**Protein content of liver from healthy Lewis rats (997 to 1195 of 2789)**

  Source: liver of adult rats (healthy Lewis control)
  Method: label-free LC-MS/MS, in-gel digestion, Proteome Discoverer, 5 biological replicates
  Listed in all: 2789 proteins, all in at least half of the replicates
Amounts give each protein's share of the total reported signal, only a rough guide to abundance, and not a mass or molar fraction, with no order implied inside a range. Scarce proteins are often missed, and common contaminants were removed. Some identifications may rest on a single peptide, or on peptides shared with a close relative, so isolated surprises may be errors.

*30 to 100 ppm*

| Gene or accession | Protein |
| --- | --- |
| AAH60533.1 | solute carrier family 25 (mitochondrial carrier |
| AAH85732.1 | Epoxide hydrolase 2, cytoplasmic |
| Abcc2 | ATP-binding cassette sub-family C member 2 |
| Adi1 | Acireductone dioxygenase |
| AKB95570.1 | immunoglobulin heavy chain, partial |
| Akr1b1 | Aldo-keto reductase family 1 member B1 |
| Akr1e2 | 1,5-anhydro-D-fructose reductase |
| Anpep | Aminopeptidase N |
| Anxa2 | Annexin A2 |
| Apoc1 | Apolipoprotein C-I |
| Apoc2 | Apolipoprotein C-II |
| Arf5 | ADP-ribosylation factor 5 |
| Arfgef2 | Brefeldin A-inhibited guanine nucleotide-exchange protein 2 |
| Arpc1a | Actin-related protein 2/3 complex subunit 1A |
| Asgr2 | Asialoglycoprotein receptor 2 |
| Atad3a | ATPase family AAA domain-containing protein 3A |
| Atp5mc3 | ATP synthase F(0) complex subunit C3, mitochondrial |
| BAA24351.1 |  |
| Blmh | Bleomycin hydrolase |
| Capza2 | F-actin-capping protein subunit alpha-2 |
| Cd9 | CD9 antigen |
| Copg1 | Coatomer subunit gamma-1 |
| Cops4 | COP9 signalosome complex subunit 4 |
| Coq8a | Atypical kinase COQ8A, mitochondrial |
| Coro1b | Coronin-1B |
| Cstb | Cystatin-B |
| Ctbp2 | C-terminal-binding protein 2 |
| Dnaja1 | DnaJ homolog subfamily A member 1 |
| EDL76013.1 | rCG23030, isoform CRA_e |
| EDL76250.1 | Eukaryotic translation termination factor 1 |
| EDL77386.1 | similar to RIKEN cDNA 1300017J02, isoform CRA_c |
| EDL77997.1 | adaptor-related protein complex 2, mu 1 subunit, isoform CRA_a |
| EDL78065.1 | rCG36507, isoform CRA_a |
| EDL82356.1 | kynurenine aminotransferase III, isoform CRA_a |
| EDL86182.1 |  |
| EDL86626.1 | rCG37572, isoform CRA_a |
| EDL87471.1 |  |
| EDL90751.1 | rCG38662, isoform CRA_a |
| EDL91923.1 | septin 2, isoform CRA_b |
| EDL94369.1 | upregulated during skeletal muscle growth 5, isoform CRA_a |
| EDL94579.1 | eukaryotic translation initiation factor 3, subunit 10 (theta) |
| EDL95505.1 | ferredoxin 1 |
| EDL99199.1 | rCG22585, isoform CRA_b |
| EDM00513.1 | Proteasome (prosome, macropain) subunit, beta type 7 |
| EDM02938.1 | carbamyl phosphatate synthetase 2 (mapped), isoform CRA_d |
| EDM04194.1 | rCG34190, isoform CRA_b |
| EDM05381.1 |  |
| EDM06373.1 | peptidase (prosome, macropain) 26S subunit, ATPase 5, isoform CRA_b |
| EDM11612.1 | rCG30449, isoform CRA_c |
| EDM14056.1 | peroxisomal membrane protein 2, isoform CRA_b |
| EDM15022.1 | Paraoxonase 2, isoform CRA_a |
| Elavl1 | ELAV-like protein 1 |
| Eno2 | Gamma-enolase |
| Fdxr | NADPH:adrenodoxin oxidoreductase, mitochondrial |
| G6pdx | Glucose-6-phosphate 1-dehydrogenase |
| Gars1 | Glycine--tRNA ligase |
| Gls | Glutaminase kidney isoform, mitochondrial |
| Gmfb | Glia maturation factor beta |
| Gnb2 | Guanine nucleotide-binding protein G(I)/G(S)/G(T) subunit beta-2 |
| Gnb4 | Guanine nucleotide-binding protein subunit beta-4 |
| Gphn | Gephyrin |
| Gpr37l1 | G-protein coupled receptor 37-like 1 |
| Gusb | Beta-glucuronidase |
| Hnrnpl | Heterogeneous nuclear ribonucleoprotein L |
| Hsd17b12 | Very-long-chain 3-oxoacyl-CoA reductase |
| Hspa2 | Heat shock-related 70 kDa protein 2 |
| Isoc1 | Isochorismatase domain-containing protein 1 |
| Itpa | Inosine triphosphate pyrophosphatase |
| Lin7c | Protein lin-7 homolog C |
| Mlec | Malectin |
| Mpc1 | Mitochondrial pyruvate carrier 1 |
| Msra | Mitochondrial peptide methionine sulfoxide reductase |
| Mt2 | Metallothionein-2 |
| Mybbp1a | Myb-binding protein 1A |
| Myo1b | Unconventional myosin-Ib |
| Nckap1 | Nck-associated protein 1 |
| NP_001004252.1 | Phenylalanine--tRNA ligase beta subunit |
| NP_001005875.1 | 26s proteasome non-atpase regulatory subunit 12 |
| NP_001008302.1 | Ubiquitin carboxyl-terminal hydrolase 14 |
| NP_001009536.1 | E3 ubiquitin/ISG15 ligase TRIM25 |
| NP_001009637.1 | Leucine--tRNA ligase, cytoplasmic |
| NP_001009694.1 | ribose-phosphate pyrophosphokinase 1 |
| NP_001011918.1 | annexin A11 |
| NP_001013926.1 | cytochrome P450 2C6 precursor |
| NP_001020585.1 | Histidine--tRNA ligase, cytoplasmic |
| NP_001030167.1 | e3 ubiquitin-protein ligase rnf14 |
| NP_001034099.2 | phosphopantothenate--cysteine ligase |
| NP_001041327.1 | NADH dehydrogenase [ubiquinone] 1 alpha subcomplex subunit 8 |
| NP_001094042.1 | isoleucine--tRNA ligase, cytoplasmic |
| NP_001099275.1 | Thioredoxin domain-containing protein 17 |
| NP_001099345.1 | coiled-coil domain-containing protein 58 |
| NP_001099476.1 | Ubiquitin-conjugating enzyme E2 K |
| NP_001099532.1 | 2-oxoglutarate dehydrogenase-like, mitochondrial |
| NP_001099764.1 | Acyl carrier protein, mitochondrial |
| NP_001099792.1 | NADH dehydrogenase [ubiquinone] iron-sulfur protein 8, mitochondrial |
| NP_001100124.1 | protein transport protein Sec61 subunit beta |
| NP_001100125.2 | sialic acid synthase |
| NP_001100130.1 | V-type proton ATPase subunit G 1 |
| NP_001100293.1 | Hydroxylysine kinase |
| NP_001100454.1 | Brain-specific serine protease 4 precursor |
| NP_001100773.1 | arrestin domain-containing protein 2 |
| NP_001100896.1 | 26S proteasome non-ATPase regulatory subunit 7 |
| NP_001102155.1 | Serine/arginine-rich splicing factor 4 |
| NP_001102378.1 | Nanos homolog 2 |
| NP_001102874.1 | Ras suppressor protein 1 |
| NP_001104811.1 | histone cluster 2 H2A family member b |
| NP_001121662.1 | Sorcin |
| NP_001129190.1 | Phosphatidylinositol 3,4,5-trisphosphate-dependent Rac exchanger 1 protein |
| NP_001129343.1 | Inorganic pyrophosphatase 2, mitochondrial |
| NP_001166810.1 | SH3 domain-binding glutamic acid-rich-like protein |
| NP_001178519.1 | Pre-mRNA-processing-splicing factor 8 |
| NP_001178824.1 | Alpha-protein kinase 3 |
| NP_036633.2 | apolipoprotein C-III precursor |
| NP_037011.2 | Solute carrier family 2, facilitated glucose transporter member 2 |
| NP_058726.2 | Propionyl-CoA carboxylase beta chain, mitochondrial precursor |
| NP_077069.3 | annexin A4 |
| NP_599196.1 | cytochrome P450, family 2, subfamily t, polypeptide 1 precursor |
| NP_604455.1 | AP-1 complex subunit gamma-1 |
| NP_620802.2 | Dimethylglycine dehydrogenase, mitochondrial precursor |
| NP_942025.1 | 26S proteasome non-ATPase regulatory subunit 6 |
| Nudcd2 | NudC domain-containing protein 2 |
| Ola1 | Obg-like ATPase 1 |
| Pafah1b1 | Platelet-activating factor acetylhydrolase IB subunit alpha |
| Pdap1 | 28 kDa heat- and acid-stable phosphoprotein |
| Pfkfb1 | 6-phosphofructo-2-kinase/fructose-2,6-bisphosphatase 1 |
| Plbd1 | Phospholipase B-like 1 |
| Prodh2 | Hydroxyproline dehydrogenase |
| Prxl2a | Peroxiredoxin-like 2A |
| Psmc3 | 26S proteasome regulatory subunit 6A |
| Psmd13 | 26S proteasome non-ATPase regulatory subunit 13 |
| Ptbp1 | Polypyrimidine tract-binding protein 1 |
| Rab14 | Ras-related protein Rab-14 |
| Rab2a | Ras-related protein Rab-2A |
| Rnpep | Aminopeptidase B |
| Rpl17 | Large ribosomal subunit protein uL22 |
| Rpl27a | Large ribosomal subunit protein uL15 |
| Rtcb | RNA-splicing ligase RtcB homolog |
| Sds | L-serine dehydratase/L-threonine deaminase |
| Septin11 | Septin-11 |
| Set | Protein SET |
| Slc10a1 | Hepatic sodium/bile acid cotransporter |
| Sncb | Beta-synuclein |
| Srd5a1 | 3-oxo-5-alpha-steroid 4-dehydrogenase 1 |
| Sumo3 | Small ubiquitin-related modifier 3 |
| Timm9 | Mitochondrial import inner membrane translocase subunit Tim9 |
| Tmed10 | Transmembrane emp24 domain-containing protein 10 |
| Tmed7 | Transmembrane emp24 domain-containing protein 7 |
| Tmem33 | Transmembrane protein 33 |
| Tpm2 | Tropomyosin beta chain |
| Tpr | Nucleoprotein TPR |
| Tuba1c | Tubulin alpha-1C chain |
| Txnrd2 | Thioredoxin reductase 2, mitochondrial |
| Uqcrq | Cytochrome b-c1 complex subunit 8 |
| Vcan | Versican core protein |
| Vwa5a | von Willebrand factor A domain-containing protein 5A |
| XP_002728643.1 | 40S ribosomal protein S12-like |
| XP_002729862.2 | WASH complex subunit strumpellin |
| XP_003752928.1 | regulator of nonsense transcripts 1 isoform X1 |
| XP_006221478.1 | serrate RNA effector molecule homolog isoform X2 |
| XP_006221968.1 | kinectin isoform X1 |
| XP_006225609.1 | protein 4.1 isoform X3 |
| XP_006227500.1 | armadillo repeat-containing X-linked protein 4 isoform X1 |
| XP_006228737.1 | NAD-dependent protein deacetylase sirtuin-2 isoform X4 |
| XP_006233395.1 | ubiquitin-conjugating enzyme E2 D3 isoform X1 |
| XP_006235013.1 | tyrosine-protein phosphatase non-receptor type substrate 1 isoform X1 |
| XP_006235125.1 | spermine oxidase isoform X1 |
| XP_006237591.1 | heme-binding protein 1 isoform X1 |
| XP_006239307.1 | ER membrane protein complex subunit 1 isoform X1 |
| XP_006240544.1 | glutaredoxin-related protein 5, mitochondrial isoform X1 |
| XP_006241513.1 | methionine--tRNA ligase, cytoplasmic isoform X1 |
| XP_006242446.1 | heterogeneous nuclear ribonucleoprotein A1 isoform X1 |
| XP_006244377.1 | MICOS complex subunit MIC13 isoform X2 |
| XP_006245582.1 | D-2-hydroxyglutarate dehydrogenase, mitochondrial isoform X1 |
| XP_006248777.1 | dynamin-1-like protein isoform X2 |
| XP_006249183.1 | mitochondrial fission 1 protein isoform X1 |
| XP_006250057.1 | ATP-dependent RNA helicase A isoform X1 |
| XP_006252380.1 | plastin-2 isoform X1 |
| XP_006254906.1 | asparagine--tRNA ligase, cytoplasmic isoform X1 |
| XP_006256714.1 | ATP-dependent RNA helicase DDX3X isoform X2 |
| XP_006257253.1 | MICOS complex subunit MIC27 isoform X1 |
| XP_008760561.1 | myosin-7B isoform X1 |
| XP_008760994.1 | nuclear respiratory factor 1 isoform X1 |
| XP_008763248.1 | prostaglandin E synthase 3 isoform X1 |
| XP_008764699.1 | glutamine--tRNA ligase isoform X1 |
| XP_008765556.1 | 60S ribosomal protein L15-like |
| XP_008765818.1 | transcription elongation factor B polypeptide 2 isoform X1 |
| XP_008765869.1 | alanine--glyoxylate aminotransferase 2-like 2 isoform X1 |
| XP_008768473.1 | aromatic-L-amino-acid decarboxylase isoform X1 |
| XP_008768638.1 | epidermal growth factor receptor isoform X1 |
| XP_017443261.1 | band 4.1-like protein 2 isoform X16 |
| XP_017444298.1 | gamma-adducin isoform X1 |
| XP_017444381.1 | protein tweety homolog 1 isoform X1 |
| XP_017444419.1 | tight junction protein ZO-1 isoform X1 |
| XP_017449581.1 | dehydrogenase/reductase (SDR family) member 7 isoform X1 |
| XP_017449615.1 | ankyrin-2 isoform X2 |
| XP_017451115.1 | serine/threonine-protein phosphatase 2A 65 kDa regulatory subunit A beta isoform isoform X1 |
| XP_017453566.1 | CD166 antigen isoform X2 |
| XP_017458227.1 | disintegrin and metalloproteinase domain-containing protein 22 isoform X1 |
| Ywhah | 14-3-3 protein eta |